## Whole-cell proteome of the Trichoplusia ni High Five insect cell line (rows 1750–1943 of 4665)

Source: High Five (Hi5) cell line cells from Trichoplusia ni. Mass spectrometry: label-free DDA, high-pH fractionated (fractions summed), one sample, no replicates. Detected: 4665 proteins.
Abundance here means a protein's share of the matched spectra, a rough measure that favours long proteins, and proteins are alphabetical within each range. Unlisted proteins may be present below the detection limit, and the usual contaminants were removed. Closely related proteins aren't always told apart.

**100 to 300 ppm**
  LOC113491891 Uncharacterized protein LOC113491891
  LOC113492036 Protein abnormal spindle
  LOC113492037 WD repeat-containing protein 3
  LOC113492086 NudC domain-containing protein 3
  LOC113492359 Glycerophosphodiester phosphodiesterase 1 isoform X1
  LOC113492536 Probable nucleoporin Nup54
  LOC113492783 Mediator of RNA polymerase II transcription subunit 12-like isoform X1
  LOC113492785 Uncharacterized protein LOC113492785
  LOC113492816 Esterase E4-like
  LOC113492951 MICOS complex subunit
  LOC113493089 Peroxisomal ATPase PEX1
  LOC113493136 Cytochrome b-c1 complex subunit Rieske, mitochondrial
  LOC113493366 Hemolin
  LOC113493705 Cytochrome b5
  LOC113494377 E3 ubiquitin-protein ligase
  LOC113494592 GTPase-activating protein and VPS9 domain-containing protein 1
  LOC113494735 Developmentally-regulated GTP-binding protein 2
  LOC113494787 Uncharacterized protein LOC113494787
  LOC113495728 Selenoprotein O
  LOC113495977 Uncharacterized protein LOC113495977
  LOC113496621 Protein zwilch
  LOC113496669 Coiled-coil domain-containing protein 124 isoform X1
  LOC113496805 Pyrroline-5-carboxylate reductase
  LOC113496988 Uncharacterized protein LOC113496988
  LOC113497447 Remodeling and spacing factor 1-like
  LOC113497645 Acyl-CoA Delta(11) desaturase-like
  LOC113497867 NHP2-like protein 1
  LOC113497915 Ancient ubiquitous protein 1-like
  LOC113498229 non-specific serine/threonine protein kinase
  LOC113498263 Uncharacterized protein LOC113498263
  LOC113498317 Apoptotic protease-activating factor 1-like isoform X1
  LOC113498572 Interferon-inducible double-stranded RNA-dependent protein kinase activator A homolog isoform X1
  LOC113498594 COP9 signalosome complex subunit 7b
  LOC113498912 RNA-binding protein with serine-rich domain 1-A-like isoform X1
  LOC113498932 Large ribosomal subunit protein uL11m
  LOC113498935 Signal recognition particle 14 kDa protein
  LOC113499002 THO complex subunit 5 homolog
  LOC113499078 Dihydroxyacetone phosphate acyltransferase
  LOC113499113 Phospholipase B-like
  LOC113499203 Ecdysone 20-monooxygenase-like
  LOC113499714 Transcriptional activator Myb isoform X1
  LOC113499916 Uncharacterized protein LOC113499916
  LOC113500187 Serine/threonine-protein phosphatase 6 regulatory subunit 3-A-like
  LOC113500310 Myotubularin-related protein 5 isoform X1
  LOC113500500 Huntingtin-interacting protein K
  LOC113500773 Ribonuclease P protein subunit p30
  LOC113501058 RB1-inducible coiled-coil protein 1 isoform X1
  LOC113501683 6-pyruvoyl tetrahydrobiopterin synthase
  LOC113501745 NOC3-like protein
  LOC113502267 Interferon-related developmental regulator 1
  LOC113502432 Nitrilase and fragile histidine triad fusion protein NitFhit
  LOC113502484 Large ribosomal subunit protein bL20m
  LOC113502827 Rabankyrin-5 isoform X1
  LOC113503601 Metaxin-1 isoform X1
  LOC113504193 type I protein arginine methyltransferase
  LOC113505192 Uncharacterized protein LOC113505192 isoform X1
  LOC113505203 Calpain-A-like isoform X1
  LOC113505465 serine--tRNA ligase
  LOC113505698 Neural/ectodermal development factor IMP-L2-like
  LOC113505934 Defective in cullin neddylation protein
  LOC113506649 3-hydroxy-3-methylglutaryl coenzyme A reductase
  LOC113507321 RNA transcription, translation and transport factor protein
  LOC113508006 Uncharacterized protein LOC113508006 isoform X1
  LOC113508096 N-sulphoglucosamine sulphohydrolase isoform X1
  LOC113508139 Splicing factor YJU2
  LOC113508488 Cyclin-A2-like
  LOC113508755 Uncharacterized protein LOC113508755

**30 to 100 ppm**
  A0A2H4WW88 Inhibitor of apoptosis 2
  LOC113491763 NFU1 iron-sulfur cluster scaffold homolog, mitochondrial
  LOC113491835 Uncharacterized protein LOC113491835
  LOC113491902 Hepatocyte growth factor-regulated tyrosine kinase substrate
  LOC113491917 Sodium-independent sulfate anion transporter-like
  LOC113492128 Cytokine receptor
  LOC113492135 ATP synthase subunit f, mitochondrial
  LOC113492151 28S ribosomal protein S7, mitochondrial
  LOC113492577 Surfeit locus protein 6 homolog
  LOC113492579 Ubiquinone biosynthesis protein COQ4 homolog, mitochondrial
  LOC113492606 tRNA (adenine(58)-N(1))-methyltransferase non-catalytic subunit TRM6
  LOC113492824 Replication factor C subunit 4
  LOC113492825 Ribonuclease H2 subunit B
  LOC113492865 Serine/threonine-protein phosphatase 2A activator
  LOC113492876 DNA replication licensing factor MCM7
  LOC113493047 Exonuclease 3'-5' domain-containing protein 2
  LOC113493060 RNA helicase
  LOC113493175 DNA repair protein complementing XP-G cells homolog
  LOC113493354 Uncharacterized protein LOC113493354 isoform X1
  LOC113493411 ER membrane protein complex subunit 2
  LOC113493428 Nonsense-mediated mRNA decay factor SMG8
  LOC113493437 CDK5RAP3-like protein
  LOC113493475 Succinate dehydrogenase assembly factor 4, mitochondrial
  LOC113493505 Negative elongation factor E
  LOC113493512 Probable 26S proteasome non-ATPase regulatory subunit 3
  LOC113493514 Protein enabled homolog isoform X1
  LOC113493767 Sorting nexin-27 isoform X3
  LOC113493962 Sulfhydryl oxidase
  LOC113494021 Nuclear hormone receptor FTZ-F1
  LOC113494318 Flap endonuclease 1
  LOC113494321 Dolichol-phosphate mannosyltransferase subunit 1
  LOC113494367 isoleucine--tRNA ligase
  LOC113494451 Uncharacterized protein LOC113494451 isoform X1
  LOC113494620 Delta-aminolevulinic acid dehydratase
  LOC113494771 Protein Star-like
  LOC113494788 Nucleolar protein 56
  LOC113494914 Fumarylacetoacetate hydrolase domain-containing protein 2 isoform X2
  LOC113495064 Ran-binding protein 3
  LOC113495119 Programmed cell death protein 2
  LOC113495168 Uncharacterized protein LOC113495168
  LOC113495295 Melanotransferrin
  LOC113495399 Nucleolar protein 14 homolog
  LOC113495587 Ras-specific guanine nucleotide-releasing factor RalGPS2
  LOC113495914 RNA exonuclease 5
  LOC113496165 Ubiquitin carboxyl-terminal hydrolase
  LOC113496329 DNA polymerase delta subunit 3
  LOC113496359 Facilitated trehalose transporter Tret1-like
  LOC113496514 CD2 antigen cytoplasmic tail-binding protein 2 homolog
  LOC113496527 RNA helicase
  LOC113497173 Menin
  LOC113497204 39S ribosomal protein L48, mitochondrial
  LOC113497247 L-2-hydroxyglutarate dehydrogenase, mitochondrial
  LOC113497271 Large ribosomal subunit protein mL38
  LOC113497424 Spermidine synthase
  LOC113497512 Uncharacterized protein LOC113497512
  LOC113497767 Exportin-1
  LOC113497827 Glycine cleavage system H protein
  LOC113497852 Proteoglycan 4 isoform X1
  LOC113497922 dihydropyrimidinase
  LOC113498311 Sperm-associated antigen 7 homolog
  LOC113498464 Signal recognition particle receptor subunit beta
  LOC113498998 Serine/arginine repetitive matrix protein 1 isoform X1
  LOC113499079 HEAT repeat-containing protein 6
  LOC113499196 AFG3-like protein 2
  LOC113499208 Katanin p60 ATPase-containing subunit A1
  LOC113499353 Riboflavin kinase
  LOC113499421 Aladin-like
  LOC113499450 Protein phosphatase methylesterase 1
  LOC113500054 SCY1-like protein 2
  LOC113500070 DNA-directed RNA polymerase III subunit RPC3
  LOC113500246 E3 ubiquitin-protein ligase TRIM33
  LOC113500454 BolA-like protein DDB_G0274169
  LOC113500540 Sorting nexin-4-like
  LOC113500551 Striatin-interacting protein 1
  LOC113500607 Thiamin pyrophosphokinase 1 isoform X1
  LOC113500670 DnaJ homolog subfamily C member 9
  LOC113500673 Signal recognition particle 19 kDa protein
  LOC113500731 alpha-1,2-Mannosidase
  LOC113500766 Contactin
  LOC113500775 Thiosulfate sulfurtransferase, mitochondrial
  LOC113501264 Programmed cell death protein 10
  LOC113501741 SWI/SNF-related matrix-associated actin-dependent regulator of chromatin subfamily A containing DEAD/H box 1 homolog
  LOC113501751 Exosome complex component RRP40
  LOC113501769 Ubiquitin-protein ligase E3C
  LOC113501800 E3 ubiquitin-protein ligase RNF25
  LOC113501907 Chromatin target of PRMT1 protein-like
  LOC113502051 Histone deacetylase 6 isoform X2
  LOC113502144 Small ribosomal subunit protein mS26
  LOC113502157 Cytochrome c oxidase subunit 5A, mitochondrial
  LOC113502558 Regulator of chromosome condensation-like
  LOC113503064 Synaptosomal-associated protein 29
  LOC113503656 Mediator of DNA damage checkpoint protein 1
  LOC113503982 Quinone oxidoreductase
  LOC113504138 Triple functional domain protein isoform X1
  LOC113504271 PC4 and SFRS1-interacting protein isoform X1
  LOC113504389 Rab5 GDP/GTP exchange factor isoform X1
  LOC113504425 Probable cytosolic iron-sulfur protein assembly protein Ciao1
  LOC113504478 Tetraspanin
  LOC113504581 Zinc finger protein Xfin-like
  LOC113504721 Decaprenyl-diphosphate synthase subunit 2-like
  LOC113504781 U3 small nucleolar RNA-associated protein 25 homolog
  LOC113504833 Viral IAP-associated factor homolog
  LOC113505141 Vacuolar protein sorting-associated protein 26
  LOC113505326 Protein VAC14 homolog
  LOC113505498 Uncharacterized protein LOC113505498
  LOC113505543 Damage-control phosphatase ARMT1
  LOC113505705 EH domain-binding protein 1
  LOC113505767 ADP-ribosyl cyclase/cyclic ADP-ribose hydrolase
  LOC113505866 Uncharacterized protein LOC113505866 isoform X1
  LOC113506358 Putative exosome complex component RRP41
  LOC113506694 myosin-I heavy chain-like
  LOC113507000 60S ribosomal protein L23a
  LOC113507005 splicing factor 3B subunit 1-like
  LOC113507102 Liver carboxylesterase 4-like isoform X1
  LOC113507590 Uncharacterized protein LOC113507590
  LOC113507674 Probable ATP-dependent RNA helicase DDX46
  LOC113507796 Uncharacterized protein LOC113495986
  LOC113508099 EKC/KEOPS complex subunit TPRKB-like
  LOC113508345 Caltractin
  LOC113508358 Semaphorin-2A
  LOC113508382 Small ribosomal subunit protein bS6m
  LOC113508416 CRAL-TRIO domain-containing protein C3H8.02
  LOC113508540 Copper transport protein ATOX1
  LOC113508737 Forkhead box protein K1
  LOC113508914 Uncharacterized protein LOC113508914 isoform X1
  LOC113509020 Transcription factor A, mitochondrial
  LOC113509063 Signal transducer and activator of transcription